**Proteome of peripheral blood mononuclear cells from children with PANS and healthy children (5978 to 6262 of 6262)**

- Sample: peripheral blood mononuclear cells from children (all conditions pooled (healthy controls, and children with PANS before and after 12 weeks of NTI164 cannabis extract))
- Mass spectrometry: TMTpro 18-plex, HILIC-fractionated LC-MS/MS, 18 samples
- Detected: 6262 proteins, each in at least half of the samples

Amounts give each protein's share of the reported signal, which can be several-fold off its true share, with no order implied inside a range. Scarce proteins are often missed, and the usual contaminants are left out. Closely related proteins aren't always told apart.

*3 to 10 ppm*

| gene | protein |
| --- | --- |
| ABL2 | Tyrosine-protein kinase ABL2 |
| ANAPC5 | Anaphase-promoting complex subunit 5 |
| APOBEC3B | DNA dC->dU-editing enzyme APOBEC-3B |
| ARFIP2 | Arfaptin-2 |
| ARL14EP | ARL14 effector protein |
| ATG2A | Autophagy-related protein 2 homolog A |
| BCL11A | BCL11 transcription factor A |
| BLTP3A | Bridge-like lipid transfer protein family member 3A |
| C1R | Complement C1r subcomponent |
| CCNL2 | Cyclin-L2 |
| CCR1 | C-C chemokine receptor type 1 |
| CD200R1 | Cell surface glycoprotein CD200 receptor 1 |
| CFAP418 | Cilia- and flagella-associated protein 418 |
| CFI | Complement factor I |
| CFL2 | Cofilin-2 |
| CKB | Creatine kinase B-type |
| CNTROB | Centrobin |
| COCH | Cochlin |
| CR2 | Complement receptor type 2 |
| CSF2RA | Granulocyte-macrophage colony-stimulating factor receptor subunit alpha |
| DHX35 | Probable ATP-dependent RNA helicase DHX35 |
| DNAJC19 | Mitochondrial import inner membrane translocase subunit TIM14 |
| ELL | RNA polymerase II elongation factor ELL |
| ESS2 | Splicing factor ESS-2 homolog |
| EVA1B | Protein eva-1 homolog B |
| FAM118B | Protein FAM118B |
| FAM89B | Leucine repeat adapter protein 25 |
| FOXO3 | Forkhead box protein O3 |
| GPATCH2 | G patch domain-containing protein 2 |
| HAUS8 | HAUS augmin-like complex subunit 8 |
| HERC5 | E3 ISG15--protein ligase HERC5 |
| HLA-DOB | HLA class II histocompatibility antigen, DO beta chain |
| HMGXB4 | HMG domain-containing protein 4 |
| IKBKE | Inhibitor of nuclear factor kappa-B kinase subunit epsilon |
| IL3RA | Interleukin-3 receptor subunit alpha |
| ING5 | Inhibitor of growth protein 5 |
| IP6K1 | Inositol hexakisphosphate kinase 1 |
| IRF4 | Interferon regulatory factor 4 |
| KANK3 | KN motif and ankyrin repeat domain-containing protein 3 |
| KAT5 | Histone acetyltransferase KAT5 |
| KIF16B | Kinesin-like protein KIF16B |
| KLC2 | Kinesin light chain 2 |
| KLKB1 | Plasma kallikrein |
| KMO | Kynurenine 3-monooxygenase |
| KPTN | KICSTOR complex protein kaptin |
| LYRM4 | LYR motif-containing protein 4 |
| MAP3K11 | Mitogen-activated protein kinase kinase kinase 11 |
| MAP3K6 | Mitogen-activated protein kinase kinase kinase 6 |
| MAPK8IP3 | C-Jun-amino-terminal kinase-interacting protein 3 |
| MARF1 | Meiosis regulator and mRNA stability factor 1 |
| MATK | Megakaryocyte-associated tyrosine-protein kinase |
| MLLT1 | Protein ENL |
| MTHFD2 | Bifunctional methylenetetrahydrofolate dehydrogenase/cyclohydrolase, mitochondrial |
| NAA38 | N-alpha-acetyltransferase 38, NatC auxiliary subunit |
| NCAM1 | Neural cell adhesion molecule 1 |
| OGFOD2 | 2-oxoglutarate and iron-dependent oxygenase domain-containing protein 2 |
| OSBPL6 | Oxysterol-binding protein-related protein 6 |
| OSGEPL1 | tRNA N6-adenosine threonylcarbamoyltransferase, mitochondrial |
| OXNAD1 | Oxidoreductase NAD-binding domain-containing protein 1 |
| P2RY10 | Putative P2Y purinoceptor 10 |
| P2RY12 | P2Y purinoceptor 12 |
| PDCD2 | Programmed cell death protein 2 |
| PDE3B | cGMP-inhibited 3',5'-cyclic phosphodiesterase 3B |
| PTAFR | Platelet-activating factor receptor |
| RASAL2 | Ras GTPase-activating protein nGAP |
| RBX1 | E3 ubiquitin-protein ligase RBX1 |
| ROS1 | Proto-oncogene tyrosine-protein kinase ROS |
| SAMD4B | Protein Smaug homolog 2 |
| SARM1 | NAD(+) hydrolase SARM1 |
| SCYL3 | Protein-associating with the carboxyl-terminal domain of ezrin |
| SEC14L5 | SEC14-like protein 5 |
| SENP3 | Sentrin-specific protease 3 |
| SLA | Src-like-adapter |
| SLC30A6 | Zinc transporter 6 |
| SMCR8 | Guanine nucleotide exchange protein SMCR8 |
| SMG6 | Telomerase-binding protein EST1A |
| SNRPC | U1 small nuclear ribonucleoprotein C |
| SQSTM1 | Sequestosome-1 |
| STAU2 | Double-stranded RNA-binding protein Staufen homolog 2 |
| TAB3 | TGF-beta-activated kinase 1 and MAP3K7-binding protein 3 |
| TAF10 | Transcription initiation factor TFIID subunit 10 |
| TANC2 | Protein TANC2 |
| TBC1D4 | TBC1 domain family member 4 |
| TCP11L1 | T-complex protein 11-like protein 1 |
| TMED2 | Transmembrane emp24 domain-containing protein 2 |
| TMEM115 | Transmembrane protein 115 |
| TMEM163 | Transmembrane protein 163 |
| TMEM62 | Transmembrane protein 62 |
| TOP2A | DNA topoisomerase 2-alpha |
| TTC33 | Tetratricopeptide repeat protein 33 |
| TTPAL | Alpha-tocopherol transfer protein-like |
| URB2 | Unhealthy ribosome biogenesis protein 2 homolog |
| WAC | WW domain-containing adapter protein with coiled-coil |
| XPR1 | Solute carrier family 53 member 1 |
| YJU2 | Splicing factor YJU2 |
| ZNF121/ZNF426/ZNF778/… | Zinc finger protein 121 |
| ZNF217 | Zinc finger protein 217 |
| ZNF280D | Zinc finger protein 280D |
| ZNF414 | Zinc finger protein 414 |
| ZNF516 | Zinc finger protein 516 |
| ZNF639 | Zinc finger protein 639 |
| ZNF691 | Zinc finger protein 691 |
| ZYG11B | Protein zyg-11 homolog B |

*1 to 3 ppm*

| gene | description |
| --- | --- |
| ABHD13 | Protein ABHD13 |
| ABL1 | Tyrosine-protein kinase ABL1 |
| ACBD6 | Acyl-CoA-binding domain-containing protein 6 |
| ACTR3B | Actin-related protein 3B |
| ACTR6 | Actin-related protein 6 |
| ADCY7 | Adenylate cyclase type 7 |
| AFAP1 | Actin filament-associated protein 1 |
| ALKBH8 | tRNA (carboxymethyluridine(34)-5-O)-methyltransferase ALKBH8 |
| AMFR | E3 ubiquitin-protein ligase AMFR |
| APBA2 | Amyloid-beta A4 precursor protein-binding family A member 2 |
| APBA3 | Amyloid-beta A4 precursor protein-binding family A member 3 |
| ARHGAP24 | Rho GTPase-activating protein 24 |
| ARHGAP5 | Rho GTPase-activating protein 5 |
| ATAD3B | ATPase family AAA domain-containing protein 3B |
| ATP8B2 | Phospholipid-transporting ATPase ID |
| AVEN | Cell death regulator Aven |
| B3GLCT | Beta-1,3-glucosyltransferase |
| BLTP2 | Bridge-like lipid transfer protein family member 2 |
| BTD | Biotinidase |
| C1QB | Complement C1q subcomponent subunit B |
| C5AR1 | C5a anaphylatoxin chemotactic receptor 1 |
| CAPN15 | Calpain-15 |
| CASP8AP2 | CASP8-associated protein 2 |
| CCDC167 | Coiled-coil domain-containing protein 167 |
| CCNT2 | Cyclin-T2 |
| CDC42BPA | Serine/threonine-protein kinase MRCK alpha |
| CDK5RAP2 | CDK5 regulatory subunit-associated protein 2 |
| CEACAM1 | Cell adhesion molecule CEACAM1 |
| CEP44 | Centrosomal protein of 44 kDa |
| CIP2A | Protein CIP2A |
| CLIC2 | Chloride intracellular channel protein 2 |
| CLMN | Calmin |
| CNNM4 | Metal transporter CNNM4 |
| CPQ | Carboxypeptidase Q |
| CPXM1 | Probable carboxypeptidase X1 |
| CYB561A3 | Lysosomal membrane ascorbate-dependent ferrireductase CYB561A3 |
| DGKQ | Diacylglycerol kinase theta |
| DNAJB14 | DnaJ homolog subfamily B member 14 |
| DOT1L | Histone-lysine N-methyltransferase, H3 lysine-79 specific |
| DPH2 | 2-(3-amino-3-carboxypropyl)histidine synthase subunit 2 |
| DROSHA/ASB14 | Ribonuclease 3 |
| DVL3 | Segment polarity protein dishevelled homolog DVL-3 |
| EI24 | Etoposide-induced protein 2.4 homolog |
| ELK3 | ETS domain-containing protein Elk-3 |
| EPSTI1 | Epithelial-stromal interaction protein 1 |
| ERN1 | Serine/threonine-protein kinase/endoribonuclease IRE1 |
| ETV6 | Transcription factor ETV6 |
| F2RL3 | Proteinase-activated receptor 4 |
| FBXO28 | F-box only protein 28 |
| FBXO38 | F-box only protein 38 |
| FCER1G | High affinity immunoglobulin epsilon receptor subunit gamma |
| FOXK2 | Forkhead box protein K2 |
| GCSAM | Germinal center-associated signaling and motility protein |
| GPR183 | G-protein coupled receptor 183 |
| HAUS7 | HAUS augmin-like complex subunit 7 |
| HOMEZ | Homeobox and leucine zipper protein Homez |
| HPR | Haptoglobin-related protein |
| IL1RAP | Interleukin-1 receptor accessory protein |
| INIP | SOSS complex subunit C |
| INO80B | INO80 complex subunit B |
| IREB2 | Iron-responsive element-binding protein 2 |
| KANSL1 | KAT8 regulatory NSL complex subunit 1 |
| KAT2A/KAT2B | Histone acetyltransferase KAT2A |
| KIFBP | KIF-binding protein |
| KIFC3 | Kinesin-like protein KIFC3 |
| KIR2DL1 | Killer cell immunoglobulin-like receptor 2DL1 |
| KMT2C | Histone-lysine N-methyltransferase 2C |
| L3MBTL2 | Lethal(3)malignant brain tumor-like protein 2 |
| LAMB2 | Laminin subunit beta-2 |
| LIN52 | Protein lin-52 homolog |
| LRRC41 | Leucine-rich repeat-containing protein 41 |
| MAFK/MAFG | Transcription factor MafK |
| MAST4 | Microtubule-associated serine/threonine-protein kinase 4 |
| MDM4 | Protein Mdm4 |
| MED8 | Mediator of RNA polymerase II transcription subunit 8 |
| MFSD2B | Sphingosine-1-phosphate transporter MFSD2B |
| MRGBP | MRG/MORF4L-binding protein |
| MRPS25 | Small ribosomal subunit protein mS25 |
| MRS2 | Magnesium transporter MRS2 homolog, mitochondrial |
| MTFMT | Methionyl-tRNA formyltransferase, mitochondrial |
| MTFP1/SEC14L2 | Mitochondrial fission process protein 1 |
| MYC | Myc proto-oncogene protein |
| MYO6 | Unconventional myosin-VI |
| NCKAP5L | Nck-associated protein 5-like |
| NRDE2 | Nuclear exosome regulator NRDE2 |
| NT5C3B | 7-methylguanosine phosphate-specific 5'-nucleotidase |
| NXF2/NXF5 | Nuclear RNA export factor 2 |
| NXT2 | NTF2-related export protein 2 |
| OASL | 2'-5'-oligoadenylate synthase-like protein |
| OSBPL10 | Oxysterol-binding protein-related protein 10 |
| OSBPL7 | Oxysterol-binding protein-related protein 7 |
| P2RY8 | S-geranylgeranyl-glutathione receptor P2RY8 |
| PAPOLG | Poly(A) polymerase gamma |
| PBX2 | Pre-B-cell leukemia transcription factor 2 |
| PCED1B | PC-esterase domain-containing protein 1B |
| PEAK1 | Inactive tyrosine-protein kinase PEAK1 |
| PJA2 | E3 ubiquitin-protein ligase Praja-2 |
| PLCD1 | 1-phosphatidylinositol 4,5-bisphosphate phosphodiesterase delta-1 |
| PLEKHM2 | Pleckstrin homology domain-containing family M member 2 |
| POLR2I | DNA-directed RNA polymerase II subunit RPB9 |
| PSEN2 | Presenilin-2 |
| PVALB | Parvalbumin alpha |
| PWWP2A | PWWP domain-containing protein 2A |
| PYROXD1 | Pyridine nucleotide-disulfide oxidoreductase domain-containing protein 1 |
| RBM23 | Probable RNA-binding protein 23 |
| RERE | Arginine-glutamic acid dipeptide repeats protein |
| RFX7 | DNA-binding protein RFX7 |
| RLF | Zinc finger protein Rlf |
| RLIM | E3 ubiquitin-protein ligase RLIM |
| RPS6KC1 | Ribosomal protein S6 kinase delta-1 |
| SERGEF | Secretion-regulating guanine nucleotide exchange factor |
| SHROOM4 | Protein Shroom4 |
| SINHCAF | SIN3-HDAC complex-associated factor |
| SIRT6 | NAD-dependent protein deacylase sirtuin-6 |
| SIRT7 | NAD-dependent protein deacetylase sirtuin-7 |
| SLC12A2 | Solute carrier family 12 member 2 |
| SLC16A7 | Monocarboxylate transporter 2 |
| SLC35A5 | UDP-sugar transporter protein SLC35A5 |
| SLC4A7 | Sodium bicarbonate cotransporter 3 |
| SLC7A6OS | Probable RNA polymerase II nuclear localization protein SLC7A6OS |
| SNRPF | Small nuclear ribonucleoprotein F |
| SPATA2L | Spermatogenesis-associated protein 2-like protein |
| SPIRE1 | Protein spire homolog 1 |
| STRADA | STE20-related kinase adapter protein alpha |
| TADA3 | Transcriptional adapter 3 |
| TBC1D25 | TBC1 domain family member 25 |
| TCAF1 | TRPM8 channel-associated factor 1 |
| TELO2 | Telomere length regulation protein TEL2 homolog |
| TESK2 | Dual specificity testis-specific protein kinase 2 |
| TFE3 | Transcription factor E3 |
| TFPT | TCF3 fusion partner |
| THADA | tRNA (32-2'-O)-methyltransferase regulator THADA |
| TLE5 | TLE family member 5 |
| TMEM168 | Transmembrane protein 168 |
| TMEM68 | DGAT1/2-independent enzyme synthesizing storage lipids |
| TNFRSF13C | Tumor necrosis factor receptor superfamily member 13C |
| TOMM6 | Mitochondrial import receptor subunit TOM6 homolog |
| TPCN1 | Two pore channel protein 1 |
| TRIM40 | E3 ubiquitin ligase TRIM40 |
| TRMT13 | tRNA:m(4)X modification enzyme TRM13 homolog |
| UCK1 | Uridine-cytidine kinase 1 |
| ULK3 | Serine/threonine-protein kinase ULK3 |
| USP22/USP27X | Ubiquitin carboxyl-terminal hydrolase 22 |
| WBP4 | WW domain-binding protein 4 |
| WDR47 | WD repeat-containing protein 47 |
| WWC3 | Protein WWC3 |
| ZBTB1 | Zinc finger and BTB domain-containing protein 1 |
| ZBTB17 | Zinc finger and BTB domain-containing protein 17 |
| ZC3H12D | Probable ribonuclease ZC3H12D |
| ZDHHC17/ZDHHC13 | Palmitoyltransferase ZDHHC17 |
| ZFPM1 | Zinc finger protein ZFPM1 |
| ZKSCAN8 | Zinc finger protein with KRAB and SCAN domains 8 |
| ZNF428 | Zinc finger protein 428 |
| ZNF644 | Zinc finger protein 644 |
| ZNF654 | Zinc finger protein 654 |
| ZNF687 | Zinc finger protein 687 |
| ZNF777 | Zinc finger protein 777 |
| ZNG1B/ZNG1A/ZNG1C/… | Zinc-regulated GTPase metalloprotein activator 1B |
| ZRSR2 | U2 small nuclear ribonucleoprotein auxiliary factor 35 kDa subunit-related protein 2 |
| ZUP1 | Zinc finger-containing ubiquitin peptidase 1 |
| ZWILCH | Protein zwilch homolog |

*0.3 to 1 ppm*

| gene | protein name |
| --- | --- |
| ATXN7 | Ataxin-7 |
| BARGIN | Bargin |
| BNIP3L | BCL2/adenovirus E1B 19 kDa protein-interacting protein 3-like |
| DHX34 | Probable ATP-dependent RNA helicase DHX34 |
| DISC1 | Disrupted in schizophrenia 1 protein |
| GFER | FAD-linked sulfhydryl oxidase ALR |
| HEATR6 | HEAT repeat-containing protein 6 |
| KIF1C | Kinesin-like protein KIF1C |
| LPIN1 | Phosphatidate phosphatase LPIN1 |
| MAST2 | Microtubule-associated serine/threonine-protein kinase 2 |
| PGLYRP2 | N-acetylmuramoyl-L-alanine amidase |
| RESF1 | Retroelement silencing factor 1 |
| RIN1 | Ras and Rab interactor 1 |
| SEC61G | Protein transport protein Sec61 subunit gamma |
| SLC7A6 | Y+L amino acid transporter 2 |
| TATDN2 | 3'-5' RNA nuclease TATDN2 |
| TNRC6A | Trinucleotide repeat-containing gene 6A protein |
| VPS13B | Intermembrane lipid transfer protein VPS13B |
| ZBTB25 | Zinc finger and BTB domain-containing protein 25 |
| ZMYM3 | Zinc finger MYM-type protein 3 |

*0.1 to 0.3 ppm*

| symbol | protein |
| --- | --- |
| FAM117B | Protein FAM117B |